Homo sapiens NEFL Neurofilament light polypeptide [P07196] (entries 1 to 183 of 366)

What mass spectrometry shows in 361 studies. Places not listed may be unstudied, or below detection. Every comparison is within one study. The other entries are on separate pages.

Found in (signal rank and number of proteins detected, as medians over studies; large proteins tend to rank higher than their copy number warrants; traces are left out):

CA1 region of hippocampus	no. 4 of 5300 (1 study)
perirhinal cortex	no. 4 of 4900 (1 study)
Purkinje cells	no. 5 of 3400 (1 study)
entorhinal cortex	no. 6 of 4800 (1 study)
brainstem	no. 7 of 4000 (1 study)
sensorimotor cortex	no. 12 of 3200 (1 study)
substantia nigra	no. 12 of 3200 (4 studies, 5 to 17)
motor cortex	no. 13 of 3000 (1 study)
white matter	no. 14 of 2000 (6 studies, 7 to 20)
premotor cortex	no. 20 of 3700 (1 study)
hippocampus	no. 23 of 4100 (4 studies, 6 to 44)
middle temporal gyrus	no. 26 of 3200 (1 study)
medulla oblongata	no. 25 of 2900 (1 study)
iPSC-derived neurons	no. 40 of 6900 (5 studies, 20 to 1400)
trigeminal ganglion	no. 24 of 2300 (1 study)
induced neurons	no. 41 of 5900 (5 studies, 10 to 61)
cerebral cortex	no. 41 of 5500 (5 studies, 2 to 56)
brain parenchyma	no. 15 of 570 (1 study)
dorsolateral prefrontal cortex	no. 34 of 2800 (1 study)
temporal cortex	no. 44 of 4800 (2 studies, 44 to 45)
occipital cortex	no. 40 of 3800 (1 study)
parietal cortex	no. 49 of 3700 (1 study)
cerebellum	no. 51 of 3700 (5 studies, 33 to 640)
prefrontal cortex	no. 34 of 1600 (3 studies, 24 to 210)
brain	no. 50 of 3200 (8 studies, middle half 34 to 66)
endometrium	no. 57 of 4000 (1 study)
hippocampal graft (Homo sapiens with Mus musculus)	no. 88 of 7600 (1 study)
frontal cortex	no. 62 of 3500 (6 studies, 19 to 620)
amygdala	no. 47 of 1700 (1 study)
iPSC-derived dopaminergic neurons	no. 120 of 8800 (1 study)
brain capillary	no. 25 of 390 (1 study)
seminal vesicle	no. 55 of 1800 (1 study)
peripheral nerve	no. 31 of 450 (1 study)
midbrain organoids	no. 100 of 4400 (2 studies, 19 to 180)
Mast97 cells	no. 150 of 8700 (1 study)
olfactory bulb	no. 90 of 3000 (2 studies, 64 to 120)
temporal lobe	no. 100 of 3800 (1 study)
spinal cord	no. 48 of 820 (1 study)
sural nerve	no. 51 of 920 (1 study)
retina	no. 120 of 4100 (2 studies, 76 to 170)
ovary	no. 97 of 2300 (1 study)
tonsil	no. 110 of 2200 (1 study)
dentate gyrus	no. 160 of 4900 (1 study)
glioblastoma	no. 150 of 4300 (4 studies, 8 to 6900)
placenta	no. 130 of 2500 (1 study)
neural retina	no. 77 of 810 (1 study)
cerebral arteries	no. 56 of 430 (1 study)
anus	no. 150 of 2600 (1 study)
cortical organoids	no. 240 of 4900 (4 studies, 90 to 900)
glioblastoma tumor	no. 190 of 3100 (1 study)
high-grade glioma	no. 200 of 3500 (2 studies, 83 to 320)
iPSC-derived neural cells	no. 340 of 8300 (1 study)
iPSC-derived neuronal cells	no. 410 of 7600 (1 study)
pluripotent stem cell-derived neurons	no. 300 of 4100 (1 study)
MAST109 cells	no. 460 of 8700 (1 study)
skeletal muscle organoids	no. 150 of 920 (1 study)
RCC4 cells	no. 400 of 6300 (1 study)
thyroid	no. 240 of 2100 (2 studies, 140 to 350)
iPSC-derived astrocytes	no. 450 of 6800 (3 studies, 180 to 2500)
urinary bladder	no. 230 of 1600 (1 study)
cerebellar white matter	no. 170 of 890 (1 study)
iPSC-derived astrocytes (Homo sapiens with JC polyomavirus)	no. 520 of 7600 (1 study)
KCNR cells	no. 580 of 8700 (1 study)
CHP-212 cells	no. 290 of 1900 (1 study)
Merkel cell carcinoma xenograft tumor (Homo sapiens with Mus musculus)	no. 710 of 11000 (1 study)
cerebellar cortex	no. 230 of 1100 (2 studies, 42 to 420)
SK-N-BE(2) cells (Homo sapiens with Human alphaherpesvirus 3)	no. 530 of 5600 (1 study)
UMRC-2 cells	no. 350 of 2400 (1 study)
brainstem organoids	no. 400 of 3000 (1 study)
iPSC-derived skeletal muscle cells	no. 260 of 1200 (1 study)
subplate	no. 230 of 830 (1 study)
ReN-derived astrocytes	no. 420 of 2300 (1 study)
Ewing sarcoma cells	no. 760 of 7300 (1 study)
iPSC-derived midbrain dopaminergic neurons	no. 800 of 6800 (2 studies, 190 to 1400)
decidua	no. 440 of 1900 (1 study)
Caki-2 cells	no. 580 of 3300 (1 study)
pheochromocytoma cells	no. 620 of 3600 (1 study)
differentiated neurons	no. 580 of 3200 (1 study)
BE(2)-C cells	no. 760 of 5400 (2 studies, 490 to 1000)
C-33 A cells	no. 380 of 1400 (1 study)
A-498 cells	no. 770 of 5300 (2 studies, 490 to 1000)
NB1 cells	no. 980 of 8300 (2 studies, 150 to 1800)
vestibular schwannoma	no. 250 of 530 (1 study)
mural thrombus	no. 460 of 1700 (1 study)
cerebral organoids	no. 840 of 5700 (8 studies, middle half 570 to 1400)
adrenal gland	no. 780 of 4900 (2 studies, 57 to 1500)
prostate cancer cells	no. 740 of 4500 (2 studies, 540 to 950)
dental pulp	no. 330 of 870 (1 study)
inner annulus fibrosus	no. 360 of 970 (1 study)
chorionic villi	no. 450 of 1500 (1 study)
NP/inner annulus fibrosus	no. 370 of 990 (1 study)
neuroepithelial stem cells	no. 680 of 3200 (1 study)
striatum	no. 340 of 840 (1 study)
SH-SY5Y cells	no. 1000 of 7000 (13 studies, middle half 780 to 1900)
proximal tubular epithelial cells	no. 980 of 6400 (1 study)
SK-N-BE(2)-C cells	no. 850 of 4700 (1 study)
stem cell-derived islets	no. 850 of 4700 (1 study)
iPSC-derived cortical neurons	no. 930 of 5500 (2 studies, 120 to 1700)
PC-3 cells	no. 1100 of 6900 (7 studies, 51 to 2600)
kidney tubular epithelial cells	no. 1300 of 9200 (1 study)
SK-N-SH cells	no. 800 of 3300 (1 study)
SK-N-BE(2) cells	no. 1100 of 6600 (2 studies, 670 to 1600)
saliva	no. 450 of 1000 (1 study)
craniopharyngioma	no. 870 of 3600 (1 study)
SK-N-SH cells (Homo sapiens with Japanese encephalitis virus)	no. 820 of 3200 (1 study)
renal proximal tubular epithelial cells	no. 1300 of 7500 (1 study)
nucleus pulposus	no. 440 of 830 (1 study)
COR-L24 cells	no. 1400 of 8500 (1 study)
SK-N-SH cells (Homo sapiens with West Nile virus)	no. 870 of 3200 (1 study)
PeTa cells	no. 950 of 3700 (1 study)
D283 Med cells	no. 1500 of 9600 (1 study)
renal proximal tubular epithelial cells (Homo sapiens with BK polyomavirus)	no. 1400 of 7500 (1 study)
cerebrospinal fluid	no. 500 of 950 (4 studies, 440 to 660)
MKL-1 cells (Homo sapiens with Merkel cell polyomavirus)	no. 1000 of 3900 (1 study)
medulloblastoma	no. 1600 of 8200 (1 study)
meninges	no. 920 of 2800 (2 studies, 290 to 1500)
medulloblastoma tumor	no. 1600 of 8300 (1 study)
CHME3 cells	no. 1100 of 3800 (1 study)
adrenal medulla	no. 920 of 2400 (1 study)
meibomian gland carcinoma cells	no. 1200 of 3800 (1 study)
TT cells	no. 1700 of 8100 (1 study)
anterior lens capsule	no. 1400 of 5500 (1 study)
LUHMES cells	no. 1300 of 4700 (2 studies, 610 to 2100)
choroid plexus organoids	no. 1600 of 6300 (1 study)
neuroblastoma cells	no. 1200 of 3800 (1 study)
K029A cells	no. 1600 of 6600 (1 study)
pancreatic neuroendocrine neoplasm	no. 1700 of 7000 (1 study)
astrocytes (Homo sapiens with Human immunodeficiency virus 1 with Severe acute respiratory syndrome coronavirus 2)	no. 1500 of 5600 (1 study)
astrocytes (Homo sapiens with Severe acute respiratory syndrome coronavirus 2)	no. 1600 of 5600 (1 study)
KGN cells	no. 1300 of 3800 (2 studies, 930 to 1700)
QBI-293 cells	no. 1800 of 7000 (1 study)
oral squamous cell carcinoma	no. 1500 of 4600 (1 study)
RPTEC/TERT1 cells	no. 1400 of 4000 (1 study)
cortical neurons	no. 1000 of 2200 (1 study)
astrocytes	no. 1700 of 5600 (1 study)
paraganglioma	no. 1400 of 3500 (1 study)
MD55A3 cells	no. 2200 of 7700 (1 study)
nasal mucosa	no. 1600 of 4000 (1 study)
neural stem cells	no. 2400 of 8400 (2 studies, 710 to 4000)
U251 cells	no. 1700 of 4500 (2 studies, 920 to 2600)
iris	no. 1400 of 2800 (1 study)
temporal artery	no. 1700 of 4200 (1 study)
WaGa cells (Homo sapiens with Merkel cell polyomavirus)	no. 1700 of 4200 (1 study)
HEK293 cells	no. 2300 of 7100 (29 studies, middle half 280 to 3300)
SiHa cells (Homo sapiens with Human papillomavirus type 16)	no. 1700 of 3900 (1 study)
HEK293T cells (Homo sapiens with Severe acute respiratory syndrome coronavirus 2)	no. 2000 of 5200 (1 study)
SK-N-SH cells (Homo sapiens with Severe acute respiratory syndrome coronavirus 2)	no. 2000 of 4600 (1 study)
DAOY cells	no. 2400 of 7000 (1 study)
neural progenitor cells	no. 2400 of 6500 (4 studies, 600 to 4400)
A549 cells (Homo sapiens with Influenza A virus)	no. 2800 of 8800 (2 studies, 780 to 4800)
neurons	no. 2400 of 5800 (1 study)
breast tumor	no. 2200 of 4900 (1 study)
HT-1080 cells	no. 2500 of 6200 (4 studies, 2100 to 2800)
OKF6/TERT1 cells	no. 2100 of 4100 (1 study)
SK-MEL-147 cells	no. 2900 of 8000 (1 study)
HEK293T cells	no. 2600 of 6300 (26 studies, middle half 1900 to 3200)
telencephalic organoids	no. 2600 of 5900 (1 study)
293T cells	no. 3000 of 7600 (1 study)
293T cells (Homo sapiens with Severe acute respiratory syndrome coronavirus 2)	no. 3000 of 7600 (1 study)
HEK293 Flp-In cells	no. 3200 of 8400 (1 study)
iPSC-derived myoblasts	no. 2800 of 5700 (1 study)
skin	no. 2600 of 5100 (2 studies, 2200 to 3000)
NBL-S cells	no. 2300 of 3900 (1 study)
podocytes	no. 2000 of 2900 (1 study)
neutrophils	no. 2700 of 5000 (1 study)
keratinocytes	no. 2700 of 4900 (1 study)
Flp-In 293 cells	no. 3300 of 7700 (1 study)
stem cell-derived cerebral organoids	no. 2900 of 5600 (1 study)
skull	no. 2700 of 5100 (1 study)
U2OS cells	no. 3300 of 7000 (8 studies, middle half 2400 to 4300)
NCI-H660 cells	no. 3800 of 9500 (1 study)
testis	no. 2500 of 3900 (2 studies, 1100 to 3800)
T-REx-293 cells	no. 3800 of 8900 (1 study)
A375 cells	no. 3500 of 7000 (6 studies, 1400 to 5700)
KYSE-270 cells	no. 3800 of 8300 (1 study)
brain organoids (Homo sapiens with Oropouche virus)	no. 3000 of 5200 (1 study)
MDA-MB-468 cells	no. 4400 of 11000 (1 study)
ERα-CALUX cells	no. 3000 of 4700 (1 study)
right atrium	no. 3200 of 5200 (2 studies, 2900 to 3600)
urothelial cells (Homo sapiens with BK polyomavirus)	no. 3900 of 7500 (1 study)
urothelial cells	no. 3900 of 7500 (1 study)
A549 cells	no. 4000 of 7900 (2 studies, 3300 to 4800)
double-positive cells	no. 3500 of 5800 (1 study)